## Newly made proteins captured by 48 h AHA labeling in whole zebrafish larvae, compared with unlabeled bead background (1 to 224 of 449)

Zebrafish larvae were bathed from 5 days post-fertilization in azidohomoalanine (AHA), a methionine analogue that ribosomes put into proteins made during the exposure. Whole-larva lysates were then passed over DBCO-agarose beads, which capture azide-bearing proteins by copper-free click chemistry. Unlabeled larvae processed the same way show which proteins stick to the beads without the tag. The comparison therefore measures enrichment of newly synthesized proteins over nonspecific background, not a change in protein levels caused by AHA.

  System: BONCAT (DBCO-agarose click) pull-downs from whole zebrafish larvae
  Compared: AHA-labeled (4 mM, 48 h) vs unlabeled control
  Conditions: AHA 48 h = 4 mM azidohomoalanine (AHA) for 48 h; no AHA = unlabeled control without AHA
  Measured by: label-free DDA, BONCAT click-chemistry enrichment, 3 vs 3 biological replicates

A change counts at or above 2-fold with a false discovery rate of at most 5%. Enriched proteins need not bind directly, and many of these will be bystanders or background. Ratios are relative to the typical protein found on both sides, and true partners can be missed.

Of 2158 proteins compared, 449 were enriched.

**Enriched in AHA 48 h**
  Carboxypeptidase A5 (cpa5)  150x, 3/3 agree
  Purine nucleoside phosphorylase (pnp5a)  130x, 3/3 agree
  Macrophage migration inhibitory factor (mif)  53x, 3/3 agree
  Serpin peptidase inhibitor, clade A (alpha-1 antiproteinase, antitrypsin), member 7 (serpina7)  37x, 3/3 agree
  Serine protease 59, tandem duplicate 1 (prss59.1)  32x, 3/3 agree
  Vitelline membrane outer layer 1 homolog b (vmo1b)  31x, 3/3 agree
  Alpha-amylase (amy2a)  30x, 3/3 agree
  Zgc:172051 (zgc:172051)  30x, 3/3 agree
  Serine protease 1 (prss1)  29x, 3/3 agree
  Carboxypeptidase B1 (tissue) (cpb1)  29x, 3/3 agree
  ADP-ribosylation factor-like 1 (arl1)  27x, 3/3 agree
  Bc2 protein (chmp2a)  26x, 3/3 agree
  Crystallin, gamma M2d9 (crygm2d9)  26x, 3/3 agree
  Fumarylacetoacetase (fah)  25x, 3/3 agree
  chymotrypsin (ctrb.3)  23x, 3/3 agree
  Chymotrypsin-like elastase family member 1, tandem duplicate 6 (cela1.6)  21x, 3/3 agree
  Alpha-galactosidase (naga)  20x, 3/3 agree
  Xanthine dehydrogenase (xdh)  20x, 3/3 agree
  26S proteasome non-ATPase regulatory subunit 4 (psmd4a)  20x, 3/3 agree
  RNA helicase (ddx5)  19x, 3/3 agree
  Branchpoint-bridging protein (sf1)  19x, 3/3 agree
  Glutathione peroxidase 1a (gpx1a)  19x, 3/3 agree
  Novel protein similar to human splicing factor 3a, subunit 1, 120kD (SF3A1) (sf3a1)  18x, 3/3 agree
  Palmitoyl-protein hydrolase 1 (ppt1)  18x, 3/3 agree
  Apolipoprotein C-I (apoc1)  15x, 3/3 agree
  Complement component c3b, tandem duplicate 2 (c3b.2)  15x, 3/3 agree
  Apolipoprotein Eb (apoeb)  15x, 3/3 agree
  Chitinase (chia.6)  15x, 2/2 agree
  Complexin 3b (cplx3b)  14x, 3/3 agree
  Epithelial cell adhesion molecule (epcam)  13x, 3/3 agree
  Non-specific serine/threonine protein kinase (stk10)  13x, 3/3 agree
  Zgc:112265 (itih3b.2)  13x, 3/3 agree
  Carboxylic ester hydrolase (ces2a)  12x, 3/3 agree
  Succinyl-CoA:3-ketoacid-coenzyme A transferase (oxct1b)  12x, 3/3 agree
  Apolipoprotein Ba (apoba)  12x, 3/3 agree
  Cytotoxic granule-associated RNA-binding protein 1,-like (tia1l)  12x, 3/3 agree
  Mitochondrial brown fat uncoupling protein 1 (ucp1)  12x, 3/3 agree
  Sex hormone-binding globulin (shbg)  12x, 3/3 agree
  Si:ch211-153b23.5 (si:ch211-153b23.5)  11x, 3/3 agree
  Pyruvate kinase (pklr)  11x, 3/3 agree
  Pdgfa-associated protein 1b (pdap1b)  11x, 3/3 agree
  Lipoprotein lipase (lpl)  11x, 3/3 agree
  Elastase 3-like (ela3l)  11x, 3/3 agree
  cAMP-dependent protein kinase type I-alpha regulatory subunit (prkar1aa)  10x, 3/3 agree
  Catenin (cadherin-associated protein), delta 2a (ctnnd2a)  10x, 3/3 agree
  SH3 domain-containing 21 (sh3d21)  10x, 3/3 agree
  Charged multivesicular body protein 1b (chmp1b)  9.7x, 3/3 agree
  Twinfilin-2 (twf2)  9.7x, 3/3 agree
  Complement component C9 (c9)  9.6x, 3/3 agree
  Cathepsin D (ctsd)  9.6x, 3/3 agree
  Antithrombin (serpinc1)  9.4x, 3/3 agree
  Clathrin interactor 1 (clint1a)  9.3x, 3/3 agree
  Guanine nucleotide-binding protein (G protein), alpha 14 (gna14)  9.3x, 3/3 agree
  Charged multivesicular body protein 4c (chmp4c)  9.2x, 3/3 agree
  Glutamate--cysteine ligase (gclc)  9.1x, 3/3 agree
  Heat shock cognate 70-kd protein, tandem duplicate 2 (hsp70.2)  9.1x, 3/3 agree
  Signal recognition particle subunit SRP54 (srp54)  9x, 3/3 agree
  N-myc downstream-regulated 1b (ndrg1b)  9x, 3/3 agree
  Regulator of nonsense transcripts 1 (upf1)  8.9x, 3/3 agree
  Galectin (lgals3b)  8.8x, 3/3 agree
  Short chain dehydrogenase/reductase family 16C, member 5 (sdr16c5b)  8.7x, 3/3 agree
  Poly [ADP-ribose] polymerase 1 (parp1)  8.7x, 3/3 agree
  Desmoplakin-B (dspb)  8.7x, 3/3 agree
  WW domain-binding protein 11 (wbp11)  8.6x, 3/3 agree
  Novel protein similar to vertebrate Ras family (rab11a)  8.6x, 3/3 agree
  Rho guanine nucleotide exchange factor (GEF) 1b (arhgef1b)  8.4x, 3/3 agree
  S100 calcium-binding protein U (s100u)  8.3x, 3/3 agree
  Atypical kinase COQ8A, mitochondrial (coq8aa)  8.2x, 3/3 agree
  Phosphatidylinositol-binding clathrin assembly protein (si:ch211-200p22.4)  8x, 3/3 agree
  CUGBP Elav-like family member 2 (celf2)  8x, 3/3 agree
  Phosphoenolpyruvate carboxykinase (GTP) (pck1)  7.9x, 3/3 agree
  Serine (Or cysteine) proteinase inhibitor, clade A (Alpha-1 antiproteinase, antitrypsin), member 1 (serpina1)  7.8x, 3/3 agree
  Hydroxyacylglutathione hydrolase, mitochondrial (hagh)  7.7x, 3/3 agree
  Novel protein (Zgc:56637) (sh3gl1a)  7.7x, 3/3 agree
  Serine--pyruvate aminotransferase (agxtb)  7.5x, 3/3 agree
  Tyrosine--tRNA ligase, cytoplasmic (yars1)  7.5x, 3/3 agree
  Transporter (slc6a13)  7.4x, 3/3 agree
  Very-long-chain 3-oxoacyl-CoA reductase-A (hsd17b12a)  7.4x, 3/3 agree
  Metalloendopeptidase (c6ast4)  7.4x, 3/3 agree
  ATP-dependent Clp protease proteolytic subunit (clpp)  7.4x, 3/3 agree
  UDP-N-acetylglucosamine pyrophosphorylase 1 (uap1)  7.3x, 3/3 agree
  nedd8l  7.3x, 3/3 agree
  Formimidoyltetrahydrofolate cyclodeaminase (ftcd)  7.2x, 3/3 agree
  Complement component c3a, duplicate 3 (c3a.3)  7.2x, 3/3 agree
  Caldesmon 1a (cald1a)  7.2x, 3/3 agree
  Glutathione reductase (gsr)  7.1x, 3/3 agree
  Si:ch211-243g18.2 (si:ch211-243g18.2)  7x, 3/3 agree
  Hypoxia up-regulated protein 1 (hyou1)  6.9x, 3/3 agree
  Vasodilator-stimulated phosphoprotein b (vaspb)  6.9x, 3/3 agree
  EH-domain-containing 1a (ehd1a)  6.9x, 3/3 agree
  Histone acetyltransferase (crebbpb)  6.7x, 3/3 agree
  UTP--glucose-1-phosphate uridylyltransferase (ugp2a)  6.6x, 3/3 agree
  Glutathione transferase (mgst1.2)  6.6x, 3/3 agree
  Succinate dehydrogenase [ubiquinone] flavoprotein subunit, mitochondrial (sdha)  6.5x, 3/3 agree
  26S proteasome non-ATPase regulatory subunit 4 (psmd4b)  6.4x, 3/3 agree
  Crystallin, gamma M2d14 (crygm2d14)  6.4x, 3/3 agree
  55 kDa erythrocyte membrane protein (mpp1)  6.4x, 3/3 agree
  Serine peptidase inhibitor, Kunitz type 1 a (spint1a)  6.4x, 3/3 agree
  Acetyl-CoA carboxylase (acaca)  6.3x, 3/3 agree
  Peroxiredoxin-5 (prdx5)  6.3x, 3/3 agree
  Ubiquilin 4 (ubqln4)  6.2x, 3/3 agree
  Butyryl-CoA dehydrogenase (ivd)  6.1x, 3/3 agree
  Bassoon (presynaptic cytomatrix protein) b (bsnb)  6.1x, 3/3 agree
  Annexin (anxa13)  6x, 3/3 agree
  Cysteine desulfurase, mitochondrial (nfs1)  6x, 3/3 agree
  RPN1_RPN2_N domain-containing protein (psmd2)  5.9x, 3/3 agree
  Switching B cell complex subunit SWAP70a (swap70a)  5.8x, 3/3 agree
  Fatty acid-binding protein 10-A, liver basic (fabp10a)  5.8x, 3/3 agree
  RAB5C, member RAS oncogene family (rab5c)  5.8x, 3/3 agree
  Angiotensin 1-10 (agt)  5.8x, 3/3 agree
  2-deoxy-D-ribose 5-phosphate aldolase (dera)  5.7x, 3/3 agree
  Ceruloplasmin (cp)  5.7x, 3/3 agree
  Polyadenylate-binding protein 1A (pabpc1a)  5.7x, 3/3 agree
  Dimethylglycine dehydrogenase (dmgdh)  5.7x, 3/3 agree
  Thioredoxin-like 1 (txnl1)  5.7x, 3/3 agree
  Huntingtin-interacting protein 1-related b (hip1rb)  5.7x, 3/3 agree
  NOP2 nucleolar protein homolog (yeast) (nop2)  5.7x, 3/3 agree
  Elastase 2 (ela2)  5.6x, 3/3 agree
  Cirbp protein (cirbpb)  5.6x, 3/3 agree
  Si:dkey-222f2.1 (si:dkey-222f2.1)  5.6x, 3/3 agree
  Prion protein,-related sequence 3 (prnprs3)  5.5x, 3/3 agree
  RNA-binding motif protein, X chromosome (rbmx)  5.5x, 3/3 agree
  ATPase H+-transporting accessory protein 1a (atp6ap1a)  5.4x, 3/3 agree
  Tyrosine aminotransferase (tat)  5.4x, 3/3 agree
  Elongin B (elob)  5.3x, 3/3 agree
  2-oxoadipate dehydrogenase complex component E1 (dhtkd1)  5.3x, 3/3 agree
  Cleavage and polyadenylation specificity factor subunit 5 (nudt21)  5.2x, 3/3 agree
  Translationally-controlled tumor protein homolog (tpt1)  5.1x, 3/3 agree
  Serine (or cysteine) proteinase inhibitor, clade A (alpha-1 antiproteinase, antitrypsin), member 1,-like (serpina1l)  5.1x, 3/3 agree
  Actin-depolymerizing factor (scinlb)  5.1x, 3/3 agree
  Claudin (cldn3c)  5x, 3/3 agree
  Polyadenylate-binding protein (pabpc4)  5x, 3/3 agree
  Homogentisate 1,2-dioxygenase (hgd)  5x, 3/3 agree
  N-myc downstream-regulated 1a (ndrg1a)  5x, 3/3 agree
  Serpin peptidase inhibitor, clade B (ovalbumin), member 1,-like 3 (serpinb1l3)  5x, 3/3 agree
  3'-phosphoadenosine-5'-phosphosulfate synthase (papss2b)  5x, 3/3 agree
  Zinc finger protein 185 with LIM domain (znf185)  4.9x, 3/3 agree
  Pescadillo (pes)  4.9x, 3/3 agree
  Sidoreflexin (sfxn2)  4.9x, 3/3 agree
  Inter-alpha-trypsin inhibitor heavy chain 2 (itih2)  4.9x, 3/3 agree
  Myosin, heavy chain a (myha)  4.9x, 3/3 agree
  Synaptobrevin-2 (vamp2)  4.8x, 3/3 agree
  Acetyl-CoA acetyltransferase, mitochondrial (acat1)  4.8x, 3/3 agree
  26S proteasome AAA-ATPase subunit RPT3 (psmc4)  4.7x, 3/3 agree
  Pre-mRNA-splicing factor 3 (prpf3)  4.7x, 3/3 agree
  Zgc:193505 (zgc:193505)  4.6x, 3/3 agree
  LIM domain-binding 3b (ldb3b)  4.6x, 3/3 agree

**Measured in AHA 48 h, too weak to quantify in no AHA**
  Myosin, light chain 6, alkali, smooth muscle and non-muscle (myl6)  3/3 replicates
  Uncharacterized protein LOC767711 (zgc:153846)  3/3 replicates
  ADP-ribosylation factor GTPase-activating protein 2 (arfgap2)  3/3 replicates
  L-threonine dehydrogenase (tdh)  3/3 replicates
  Carboxypeptidase A4 (cpa4)  3/3 replicates
  Junctional adhesion molecule 1 (f11r.1)  3/3 replicates
  Alpha-amylase (amy2al2)  3/3 replicates
  Si:ch211-105c13.3 (si:ch211-105c13.3)  3/3 replicates
  Small monomeric GTPase (rhebl1)  3/3 replicates
  Thyroxine-binding globulin (zgc:174260)  3/3 replicates
  Uncharacterized protein LOC100002541 precursor (si:ch211-125e6.7)  3/3 replicates
  Signal sequence receptor subunit alpha (ssr1)  3/3 replicates
  Si:dkey-187j14.4 (si:dkey-187j14.4)  3/3 replicates
  Casein kinase I isoform delta-A (csnk1da)  3/3 replicates
  VAMP/synaptobrevin (vamp1)  3/3 replicates
  Inter-alpha-trypsin inhibitor heavy chain 3b (itih3b.1)  3/3 replicates
  Fascin (fscn1b)  3/3 replicates
  Sdcbp protein (sdcbp2)  3/3 replicates
  RAB1B, member RAS oncogene family b (rab1bb)  3/3 replicates
  Tubulin alpha chain (tuba4l)  3/3 replicates
  Si:ch211-156p11.1 (si:ch211-156p11.1)  3/3 replicates
  Si:dkey-87o1.2 (si:dkey-87o1.2)  3/3 replicates
  ADP-ribosylation factor 3b (arf3b)  3/3 replicates
  Uncharacterized protein LOC565650 (zgc:174917)  3/3 replicates
  HIG1 hypoxia-inducible domain family, member 1A (higd1a)  3/3 replicates
  Myosin, heavy chain 7B, cardiac muscle, beta a (myh7ba)  3/3 replicates
  Nectin cell adhesion molecule 3 (si:ch73-22o12.1)  3/3 replicates
  Cytochrome P450, family 3, subfamily A, polypeptide 65 (cyp3a65)  3/3 replicates
  Phytanoyl-CoA dioxygenase domain-containing protein 1 (phyhd1)  3/3 replicates
  Pentaxin (crp7)  3/3 replicates
  Complement factor B (cfb)  3/3 replicates
  Cytochrome P450, family 24, subfamily A, polypeptide 1 (cyp24a1)  3/3 replicates
  AT-rich interactive domain 1B (SWI1-like) (arid1b)  3/3 replicates
  SET-binding factor 1 (sbf1)  3/3 replicates
  Asialoglycoprotein receptor-like 1 (asgrl1)  3/3 replicates
  Monoglyceride lipase (mgll)  3/3 replicates
  Ferritin (LOC100006428)  3/3 replicates
  Calcyclin-binding protein (cacybp)  3/3 replicates
  Parvalbumin 5 (pvalb5)  3/3 replicates
  Microsomal triglyceride transfer protein large subunit (mttp)  3/3 replicates
  Arf-GAP with Rho-GAP domain, ANK repeat and PH domain-containing protein 1 (LOC100005008)  3/3 replicates
  BCL9 transcription coactivator (bcl9)  3/3 replicates
  Serpin peptidase inhibitor, clade D (heparin cofactor), member 1 (serpind1)  3/3 replicates
  Kinase (itpkb)  3/3 replicates
  Si:ch211-197h24.6 (si:ch211-197h24.6)  3/3 replicates
  DNA topoisomerase I mitochondrial (top1mt)  3/3 replicates
  POU domain protein (pou4f4)  3/3 replicates
  Interferon regulatory factor 2-binding protein-like (irf2bpl)  3/3 replicates
  TAO kinase 1b (taok1b)  3/3 replicates
  Zinc finger protein-like 1 (zfpl1)  3/3 replicates
  Lysine (K)-specific demethylase 3B (kdm3b)  3/3 replicates
  RNA-binding motif, single stranded-interacting protein 1a (rbms1a)  3/3 replicates
  RNA binding protein fox-1 homolog 1 (rbfox1)  3/3 replicates
  si:ch211-103n10.5  3/3 replicates
  Cadherin-1 (cdh1)  3/3 replicates
  SCP domain-containing protein (A0A2R8QFT2)  3/3 replicates
  Insulin receptor substrate 2b (irs2b)  3/3 replicates
  Cadherin-2 (cdh2)  3/3 replicates
  Small monomeric GTPase (rab27a)  3/3 replicates
  RAB1A, member RAS oncogene family a (rab1aa)  3/3 replicates
  45 kDa calcium-binding protein (sdf4)  3/3 replicates
  Ribosomal protein L5a (rpl5a)  3/3 replicates
  Tropomyosin 3 (tpm3)  3/3 replicates
  RNA-binding protein 42 (rbm42)  3/3 replicates
  Inositol hexakisphosphate and diphosphoinositol-pentakisphosphate kinase (ppip5k1b)  3/3 replicates
  GATA zinc finger domain-containing 2B (gatad2b)  3/3 replicates
  Sequestosome 1 (sqstm1)  3/3 replicates
  Coiled-coil domain-containing protein 47 (ccdc47)  3/3 replicates
  Iron-sulfur clusters transporter ABCB7, mitochondrial (abcb7)  3/3 replicates
  Crystallin, gamma M2f (crygm2f)  3/3 replicates
  Complement component c3b, tandem duplicate 1 (c3b.1)  3/3 replicates
  Casein kinase 2, alpha prime polypeptide b (csnk2a2b)  3/3 replicates
  Nucleoside-diphosphate kinase (cmpk)  3/3 replicates
  SH3 domain-containing GRB2-like 2b, endophilin A1 (sh3gl2b)  3/3 replicates
  AP-3 complex subunit mu-1 (ap3m1)  3/3 replicates
  RNA helicase (ddx42)  3/3 replicates
  U2 snRNP auxiliary factor large subunit (u2af2b)  3/3 replicates

The strongest enrichment falls on exocrine pancreatic digestive enzymes such as carboxypeptidases A5 and B1, alpha-amylase, trypsin-like serine protease 1, chymotrypsin and elastase. Liver-made secreted proteins such as apolipoproteins C-I and Eb, complement C3 and a thyroxine-binding serpin follow, consistent with fast synthesis in secretory tissues. Proteins seen only in labeled pull-downs may still be present below detection in the background samples.